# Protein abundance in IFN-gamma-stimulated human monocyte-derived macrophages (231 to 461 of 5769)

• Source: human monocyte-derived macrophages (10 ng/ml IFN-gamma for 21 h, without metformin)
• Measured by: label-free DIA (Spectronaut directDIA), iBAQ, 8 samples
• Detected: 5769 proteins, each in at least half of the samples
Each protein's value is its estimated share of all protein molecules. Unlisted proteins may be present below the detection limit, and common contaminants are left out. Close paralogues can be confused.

| rank | gene | accession | description | abundance (%) |
| --- | --- | --- | --- | --- |
| 231 | EIF4A2 | Q14240 | Eukaryotic initiation factor 4A-II | 0.059 |
| 232 | VDAC2 | P45880 | Non-selective voltage-gated ion channel VDAC2 | 0.059 |
| 233 | RPS9 | P46781 | Small ribosomal subunit protein uS4 | 0.059 |
| 234 | GRB2 | P62993 | Growth factor receptor-bound protein 2 | 0.058 |
| 235 | STOM | P27105 | Stomatin | 0.058 |
| 236 | RPL7A | P62424 | Large ribosomal subunit protein eL8 | 0.058 |
| 237 | PNP | P00491 | Purine nucleoside phosphorylase | 0.058 |
| 238 | TLN1 | Q9Y490 | Talin-1 | 0.058 |
| 239 | HNRNPH1 | P31943 | Heterogeneous nuclear ribonucleoprotein H | 0.058 |
| 240 | RAB8A | P61006 | Ras-related protein Rab-8A | 0.057 |
| 241 | MYDGF | Q969H8 | Myeloid-derived growth factor | 0.057 |
| 242 | F13A1 | P00488 | Coagulation factor XIII A chain | 0.057 |
| 243 | MDH1 | P40925 | Malate dehydrogenase, cytoplasmic | 0.057 |
| 244 | ANXA4 | P09525 | Annexin A4 | 0.056 |
| 245 | ITGB2 | P05107 | Integrin beta-2 | 0.056 |
| 246 | NAPA | P54920 | Alpha-soluble NSF attachment protein | 0.056 |
| 247 | FTL | P02792 | Ferritin light chain | 0.055 |
| 248 | LYN | P07948 | Tyrosine-protein kinase Lyn | 0.055 |
| 249 | CD14 | P08571 | Monocyte differentiation antigen CD14 | 0.055 |
| 250 | NPM1 | P06748 | Nucleophosmin | 0.055 |
| 251 | RHOG | P84095 | Rho-related GTP-binding protein RhoG | 0.054 |
| 252 | RAN | P62826 | GTP-binding nuclear protein Ran | 0.054 |
| 253 | RPLP1 | P05386 | Large ribosomal subunit protein P1 | 0.054 |
| 254 | RPL32 | P62910 | Large ribosomal subunit protein eL32 | 0.054 |
| 255 | BAX | Q07812 | Apoptosis regulator BAX | 0.054 |
| 256 | SUMO3 | P55854 | Small ubiquitin-related modifier 3 | 0.054 |
| 257 | HSPA9 | P38646 | Stress-70 protein, mitochondrial | 0.053 |
| 258 | ARL6IP5 | O75915 | PRA1 family protein 3 | 0.053 |
| 259 | PLEC | Q15149 | Plectin | 0.053 |
| 260 | RPS20 | P60866 | Small ribosomal subunit protein uS10 | 0.052 |
| 261 | H1-2 | P16403 | Histone H1.2 | 0.051 |
| 262 | CDC42 | P60953 | Cell division control protein 42 homolog | 0.051 |
| 263 | BASP1 | P80723 | Brain acid soluble protein 1 | 0.051 |
| 264 | RPL7 | P18124 | Large ribosomal subunit protein uL30 | 0.051 |
| 265 | CANX | P27824 | Calnexin | 0.05 |
| 266 | RPL10A | P62906 | Large ribosomal subunit protein uL1 | 0.05 |
| 267 | SUB1 | P53999 | Activated RNA polymerase II transcriptional coactivator p15 | 0.05 |
| 268 | TBCA | O75347 | Tubulin-specific chaperone A | 0.05 |
| 269 | ERP44 | Q9BS26 | Endoplasmic reticulum resident protein 44 | 0.05 |
| 270 | GNS | P15586 | N-acetylglucosamine-6-sulfatase | 0.05 |
| 271 | ATP5ME | P56385 | ATP synthase F(0) complex subunit e, mitochondrial | 0.05 |
| 272 | RPL29 | P47914 | Large ribosomal subunit protein eL29 | 0.05 |
| 273 | LMNB1 | P20700 | Lamin-B1 | 0.05 |
| 274 | MVP | Q14764 | Major vault protein | 0.049 |
| 275 | GBP5 | Q96PP8 | Guanylate-binding protein 5 | 0.049 |
| 276 | COX5B | P10606 | Cytochrome c oxidase subunit 5B, mitochondrial | 0.049 |
| 277 | SNRPD3 | P62318 | Small nuclear ribonucleoprotein Sm D3 | 0.049 |
| 278 | TPD52L2 | O43399 | Tumor protein D54 | 0.049 |
| 279 | FBP1 | P09467 | Fructose-1,6-bisphosphatase 1 | 0.049 |
| 280 | RAB1B | Q9H0U4 | Ras-related protein Rab-1B | 0.049 |
| 281 | RPLP0 | P05388 | Large ribosomal subunit protein uL10 | 0.048 |
| 282 | RPS12 | P25398 | Small ribosomal subunit protein eS12 | 0.048 |
| 283 | RPS26 | P62854 | Small ribosomal subunit protein eS26 | 0.048 |
| 284 | SERPINB9 | P50453 | Serpin B9 | 0.048 |
| 285 | RPS16 | P62249 | Small ribosomal subunit protein uS9 | 0.048 |
| 286 | PEBP1 | P30086 | Phosphatidylethanolamine-binding protein 1 | 0.048 |
| 287 | RAB10 | P61026 | Ras-related protein Rab-10 | 0.047 |
| 288 | SRSF7 | Q16629 | Serine/arginine-rich splicing factor 7 | 0.047 |
| 289 | AK2 | P54819 | Adenylate kinase 2, mitochondrial | 0.047 |
| 290 | EEF1G | P26641 | Elongation factor 1-gamma | 0.047 |
| 291 | CLTA | P09496 | Clathrin light chain A | 0.047 |
| 292 | ATP5PF | P18859 | ATP synthase peripheral stalk subunit F6, mitochondrial | 0.047 |
| 293 | HMGB2 | P26583 | High mobility group protein B2 | 0.047 |
| 294 | VASP | P50552 | Vasodilator-stimulated phosphoprotein | 0.046 |
| 295 | PTGES3 | Q15185 | Prostaglandin E synthase 3 | 0.046 |
| 296 | RPL6 | Q02878 | Large ribosomal subunit protein eL6 | 0.046 |
| 297 | BCAP31 | P51572 | B-cell receptor-associated protein 31 | 0.046 |
| 298 | RPN1 | P04843 | Dolichyl-diphosphooligosaccharide--protein glycosyltransferase subunit 1 | 0.046 |
| 299 | RPS11 | P62280 | Small ribosomal subunit protein uS17 | 0.046 |
| 300 | ASAH1 | Q13510 | Acid ceramidase | 0.045 |
| 301 | CORO1B | Q9BR76 | Coronin-1B | 0.045 |
| 302 | RPL21 | P46778 | Large ribosomal subunit protein eL21 | 0.045 |
| 303 | RAC2 | P15153 | Ras-related C3 botulinum toxin substrate 2 | 0.045 |
| 304 | ABRACL | Q9P1F3 | Costars family protein ABRACL | 0.045 |
| 305 | TWF2 | Q6IBS0 | Twinfilin-2 | 0.045 |
| 306 | ME2 | P23368 | NAD-dependent malic enzyme, mitochondrial | 0.045 |
| 307 | RPS7 | P62081 | Small ribosomal subunit protein eS7 | 0.045 |
| 308 | NAMPT | P43490 | Nicotinamide phosphoribosyltransferase | 0.045 |
| 309 | MNDA | P41218 | Myeloid cell nuclear differentiation antigen | 0.045 |
| 310 | ZYX | Q15942 | Zyxin | 0.045 |
| 311 | ATP6V1E1 | P36543 | V-type proton ATPase subunit E 1 | 0.044 |
| 312 | YBX1 | P67809 | Y-box-binding protein 1 | 0.044 |
| 313 | GANAB | Q14697 | Neutral alpha-glucosidase AB | 0.044 |
| 314 | PLD3 | Q8IV08 | 5'-3' exonuclease PLD3 | 0.044 |
| 315 | SLC25A3 | Q00325 | Solute carrier family 25 member 3 | 0.044 |
| 316 | DPYSL2 | Q16555 | Dihydropyrimidinase-related protein 2 | 0.044 |
| 317 | COX4I1 | P13073 | Cytochrome c oxidase subunit 4 isoform 1, mitochondrial | 0.043 |
| 318 | DDX39B | Q13838 | Spliceosome RNA helicase DDX39B | 0.043 |
| 319 | PSMA5 | P28066 | Proteasome subunit alpha type-5 | 0.043 |
| 320 | RPL23 | P62829 | Large ribosomal subunit protein uL14 | 0.043 |
| 321 | TUFM | P49411 | Elongation factor Tu, mitochondrial | 0.043 |
| 322 | RPL27A | P46776 | Large ribosomal subunit protein uL15 | 0.043 |
| 323 | RPL8 | P62917 | Large ribosomal subunit protein uL2 | 0.043 |
| 324 | SOD1 | P00441 | Superoxide dismutase [Cu-Zn] | 0.043 |
| 325 | SERPINB2 | P05120 | Plasminogen activator inhibitor 2 | 0.043 |
| 326 | RPL31 | P62899 | Large ribosomal subunit protein eL31 | 0.042 |
| 327 | MACROH2A1 | O75367 | Core histone macro-H2A.1 | 0.042 |
| 328 | NCL | P19338 | Nucleolin | 0.042 |
| 329 | PSMA7 | O14818 | Proteasome subunit alpha type-7 | 0.042 |
| 330 | ANXA11 | P50995 | Annexin A11 | 0.042 |
| 331 | LGALS9 | O00182 | Galectin-9 | 0.042 |
| 332 | NCF1 | P14598 | Neutrophil cytosol factor 1 | 0.041 |
| 333 | ATP5PO | P48047 | ATP synthase peripheral stalk subunit OSCP, mitochondrial | 0.041 |
| 334 | G6PD | P11413 | Glucose-6-phosphate 1-dehydrogenase | 0.041 |
| 335 | HNRNPM | P52272 | Heterogeneous nuclear ribonucleoprotein M | 0.041 |
| 336 | HNRNPF | P52597 | Heterogeneous nuclear ribonucleoprotein F | 0.041 |
| 337 | LAMP1 | P11279 | Lysosome-associated membrane glycoprotein 1 | 0.041 |
| 338 | DAD1 | P61803 | Dolichyl-diphosphooligosaccharide--protein glycosyltransferase subunit DAD1 | 0.041 |
| 339 | HLA-DQA2 | P01906 | HLA class II histocompatibility antigen, DQ alpha 2 chain | 0.04 |
| 340 | NCEH1 | Q6PIU2 | Neutral cholesterol ester hydrolase 1 | 0.04 |
| 341 | NONO | Q15233 | Non-POU domain-containing octamer-binding protein | 0.04 |
| 342 | PABPC1 | P11940 | Polyadenylate-binding protein 1 | 0.04 |
| 343 | RPL17 | P18621 | Large ribosomal subunit protein uL22 | 0.04 |
| 344 | PRDX6 | P30041 | Peroxiredoxin-6 | 0.04 |
| 345 | EIF4A1 | P60842 | Eukaryotic initiation factor 4A-I | 0.04 |
| 346 | TRAP1 | Q12931 | Heat shock protein 75 kDa, mitochondrial | 0.04 |
| 347 | AKR1A1 | P14550 | Aldo-keto reductase family 1 member A1 | 0.04 |
| 348 | H1-0 | P07305 | Histone H1.0 | 0.04 |
| 349 | PHB1 | P35232 | Prohibitin 1 | 0.04 |
| 350 | FAU | P62861 | Ubiquitin-like FUBI-ribosomal protein eS30 fusion protein | 0.039 |
| 351 | SRSF1 | Q07955 | Serine/arginine-rich splicing factor 1 | 0.039 |
| 352 | ANP32A | P39687 | Acidic leucine-rich nuclear phosphoprotein 32 family member A | 0.039 |
| 353 | SRSF2 | Q01130 | Serine/arginine-rich splicing factor 2 | 0.039 |
| 354 | COMT | P21964 | Catechol O-methyltransferase | 0.039 |
| 355 | HADHA | P40939 | Trifunctional enzyme subunit alpha, mitochondrial | 0.039 |
| 356 | SSR4 | P51571 | Translocon-associated protein subunit delta | 0.039 |
| 357 | HSPB1 | P04792 | Heat shock protein beta-1 | 0.039 |
| 358 | RPL35 | P42766 | Large ribosomal subunit protein uL29 | 0.038 |
| 359 | RPS27L | Q71UM5 | Ribosomal protein eS27-like | 0.038 |
| 360 | HADHB | P55084 | Trifunctional enzyme subunit beta, mitochondrial | 0.038 |
| 361 | RAB14 | P61106 | Ras-related protein Rab-14 | 0.038 |
| 362 | SNX3 | O60493 | Sorting nexin-3 | 0.038 |
| 363 | RPL24 | P83731 | Large ribosomal subunit protein eL24 | 0.038 |
| 364 | YWHAH | Q04917 | 14-3-3 protein eta | 0.037 |
| 365 | MT-CO2 | P00403 | Cytochrome c oxidase subunit 2 | 0.037 |
| 366 | UBA1 | P22314 | Ubiquitin-like modifier-activating enzyme 1 | 0.037 |
| 367 | PSMA6 | P60900 | Proteasome subunit alpha type-6 | 0.037 |
| 368 | HSD17B4 | P51659 | Peroxisomal multifunctional enzyme type 2 | 0.036 |
| 369 | PRDX5 | P30044 | Peroxiredoxin-5, mitochondrial | 0.036 |
| 370 | PCBP2 | Q15366 | Poly(rC)-binding protein 2 | 0.036 |
| 371 | RPS18 | P62269 | Small ribosomal subunit protein uS13 | 0.036 |
| 372 | RPL3 | P39023 | Large ribosomal subunit protein uL3 | 0.036 |
| 373 | PSMA2 | P25787 | Proteasome subunit alpha type-2 | 0.036 |
| 374 | RPS15A | P62244 | Small ribosomal subunit protein uS8 | 0.036 |
| 375 | DDOST | P39656 | Dolichyl-diphosphooligosaccharide--protein glycosyltransferase 48 kDa subunit | 0.036 |
| 376 | PRKCSH | P14314 | Glucosidase 2 subunit beta | 0.036 |
| 377 | ACSL1 | P33121 | Long-chain-fatty-acid--CoA ligase 1 | 0.036 |
| 378 | UBE2N | P61088 | Ubiquitin-conjugating enzyme E2 N | 0.035 |
| 379 | MAPRE1 | Q15691 | Microtubule-associated protein RP/EB family member 1 | 0.035 |
| 380 | ATOX1 | O00244 | Copper transport protein ATOX1 | 0.035 |
| 381 | LGMN | Q99538 | Legumain | 0.035 |
| 382 | RPL11 | P62913 | Large ribosomal subunit protein uL5 | 0.035 |
| 383 | ATP5MF | P56134 | ATP synthase F(0) complex subunit f, mitochondrial | 0.035 |
| 384 | PSMA1 | P25786 | Proteasome subunit alpha type-1 | 0.035 |
| 385 | CS | O75390 | Citrate synthase, mitochondrial | 0.034 |
| 386 | CYCS | P99999 | Cytochrome c | 0.034 |
| 387 | EHD4 | Q9H223 | EH domain-containing protein 4 | 0.034 |
| 388 | AHNAK | Q09666 | Neuroblast differentiation-associated protein AHNAK | 0.034 |
| 389 | RPS4X | P62701 | Small ribosomal subunit protein eS4, X isoform | 0.034 |
| 390 | LYZ | P61626 | Lysozyme C | 0.034 |
| 391 | RPS17 | P08708 | Small ribosomal subunit protein eS17 | 0.034 |
| 392 | HK1 | P19367 | Hexokinase-1 | 0.033 |
| 393 | RPL34 | P49207 | Large ribosomal subunit protein eL34 | 0.033 |
| 394 | RPL10 | P27635 | Large ribosomal subunit protein uL16 | 0.033 |
| 395 | LRRC59 | Q96AG4 | Leucine-rich repeat-containing protein 59 | 0.033 |
| 396 | NMES1 | Q9C002 | Normal mucosa of esophagus-specific gene 1 protein | 0.033 |
| 397 | CCT8 | P50990 | T-complex protein 1 subunit theta | 0.033 |
| 398 | SSBP1 | Q04837 | Single-stranded DNA-binding protein, mitochondrial | 0.033 |
| 399 | PPP1CC | P36873 | Serine/threonine-protein phosphatase PP1-gamma catalytic subunit | 0.033 |
| 400 | HLA-DPB1 | P04440 | HLA class II histocompatibility antigen, DP beta 1 chain | 0.033 |
| 401 | ACTN4 | O43707 | Alpha-actinin-4 | 0.032 |
| 402 | RAB2A | P61019 | Ras-related protein Rab-2A | 0.032 |
| 403 | CD163 | Q86VB7 | Scavenger receptor cysteine-rich type 1 protein M130 | 0.032 |
| 404 | HSD17B10 | Q99714 | 3-hydroxyacyl-CoA dehydrogenase type-2 | 0.032 |
| 405 | CYRIB | Q9NUQ9 | CYFIP-related Rac1 interactor B | 0.032 |
| 406 | HEXA | P06865 | Beta-hexosaminidase subunit alpha | 0.032 |
| 407 | HNRNPL | P14866 | Heterogeneous nuclear ribonucleoprotein L | 0.032 |
| 408 | ISG20 | Q96AZ6 | Interferon-stimulated gene 20 kDa protein | 0.032 |
| 409 | ERO1A | Q96HE7 | ERO1-like protein alpha | 0.032 |
| 410 | PSMA4 | P25789 | Proteasome subunit alpha type-4 | 0.032 |
| 411 | CD59 | P13987 | CD59 glycoprotein | 0.032 |
| 412 | GNB2 | P62879 | Guanine nucleotide-binding protein G(I)/G(S)/G(T) subunit beta-2 | 0.032 |
| 413 | CKAP4 | Q07065 | Cytoskeleton-associated protein 4 | 0.031 |
| 414 | CCT3 | P49368 | T-complex protein 1 subunit gamma | 0.031 |
| 415 | TAPBP | O15533 | Tapasin | 0.031 |
| 416 | GMFG | O60234 | Glia maturation factor gamma | 0.031 |
| 417 | PEA15 | Q15121 | Astrocytic phosphoprotein PEA-15 | 0.031 |
| 418 | ST13 | P50502 | Hsc70-interacting protein | 0.031 |
| 419 | DBNL | Q9UJU6 | Drebrin-like protein | 0.031 |
| 420 | COX5A | P20674 | Cytochrome c oxidase subunit 5A, mitochondrial | 0.031 |
| 421 | ALDH2 | P05091 | Aldehyde dehydrogenase, mitochondrial | 0.031 |
| 422 | FMNL1 | O95466 | Formin-like protein 1 | 0.031 |
| 423 | TYROBP | O43914 | TYRO protein tyrosine kinase-binding protein | 0.031 |
| 424 | SNX2 | O60749 | Sorting nexin-2 | 0.031 |
| 425 | GBP2 | P32456 | Guanylate-binding protein 2 | 0.031 |
| 426 | IFIT2 | P09913 | Interferon-induced protein with tetratricopeptide repeats 2 | 0.03 |
| 427 | OSTF1 | Q92882 | Osteoclast-stimulating factor 1 | 0.03 |
| 428 | SND1 | Q7KZF4 | Staphylococcal nuclease domain-containing protein 1 | 0.03 |
| 429 | EEF1B2 | P24534 | Elongation factor 1-beta | 0.03 |
| 430 | CAT | P04040 | Catalase | 0.03 |
| 431 | CD40 | P25942 | Tumor necrosis factor receptor superfamily member 5 | 0.03 |
| 432 | ERH | P84090 | Enhancer of rudimentary homolog | 0.03 |
| 433 | MAN2B1 | O00754 | Lysosomal alpha-mannosidase | 0.03 |
| 434 | LAMP2 | P13473 | Lysosome-associated membrane glycoprotein 2 | 0.03 |
| 435 | TXNDC17 | Q9BRA2 | Thioredoxin domain-containing protein 17 | 0.03 |
| 436 | PRKAR1A | P10644 | cAMP-dependent protein kinase type I-alpha regulatory subunit | 0.03 |
| 437 | RPL18A | Q02543 | Large ribosomal subunit protein eL20 | 0.03 |
| 438 | SNRPD2 | P62316 | Small nuclear ribonucleoprotein Sm D2 | 0.03 |
| 439 | GNPDA1 | P46926 | Glucosamine-6-phosphate deaminase 1 | 0.03 |
| 440 | PLEKHO2 | Q8TD55 | Pleckstrin homology domain-containing family O member 2 | 0.029 |
| 441 | CES1 | P23141 | Liver carboxylesterase 1 | 0.029 |
| 442 | EIF1 | P41567 | Eukaryotic translation initiation factor 1 | 0.029 |
| 443 | COX6C | P09669 | Cytochrome c oxidase subunit 6C | 0.029 |
| 444 | RPL15 | P61313 | Large ribosomal subunit protein eL15 | 0.029 |
| 445 | PGLS | O95336 | 6-phosphogluconolactonase | 0.029 |
| 446 | NCF2 | P19878 | Neutrophil cytosol factor 2 | 0.029 |
| 447 | ATP6V1F | Q16864 | V-type proton ATPase subunit F | 0.029 |
| 448 | VDAC3 | Q9Y277 | Non-selective voltage-gated ion channel VDAC3 | 0.029 |
| 449 | STIP1 | P31948 | Stress-induced-phosphoprotein 1 | 0.029 |
| 450 | PSMA3 | P25788 | Proteasome subunit alpha type-3 | 0.029 |
| 451 | HLA-C | P10321 | HLA class I histocompatibility antigen, C alpha chain | 0.029 |
| 452 | ATP1A1 | P05023 | Sodium/potassium-transporting ATPase subunit alpha-1 | 0.029 |
| 453 | RPL19 | P84098 | Large ribosomal subunit protein eL19 | 0.029 |
| 454 | RPS23 | P62266 | Small ribosomal subunit protein uS12 | 0.029 |
| 455 | RPN2 | P04844 | Dolichyl-diphosphooligosaccharide--protein glycosyltransferase subunit 2 | 0.029 |
| 456 | ETHE1 | O95571 | Persulfide dioxygenase ETHE1, mitochondrial | 0.028 |
| 457 | CCT2 | P78371 | T-complex protein 1 subunit beta | 0.028 |
| 458 | SET | Q01105 | Protein SET | 0.028 |
| 459 | RPL35A | P18077 | Large ribosomal subunit protein eL33 | 0.028 |
| 460 | SLC25A24 | Q6NUK1 | Mitochondrial adenyl nucleotide antiporter SLC25A24 | 0.028 |
| 461 | RBM3 | P98179 | RNA-binding protein 3 | 0.028 |